# SAUSA300_0783 – Phosphoglycerate mutase family protein in Staphylococcus aureus [A0A0H2XI45]

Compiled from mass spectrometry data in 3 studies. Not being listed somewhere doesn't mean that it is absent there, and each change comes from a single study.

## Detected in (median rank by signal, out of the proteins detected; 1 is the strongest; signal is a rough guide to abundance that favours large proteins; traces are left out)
* cultured cells [no. 1300 of 1900 (1 study)]

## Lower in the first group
* Staphylococcus aureus USA300 LAC wild-type cells grown in TSB | 500 µM 2,2-dipyridyl (6 h) vs untreated | 2.1x (n=3)
* Staphylococcus aureus USA300 Lac (JE2) cells | 6 µM L15 (5 h) vs DMSO | 5.3x (n=4)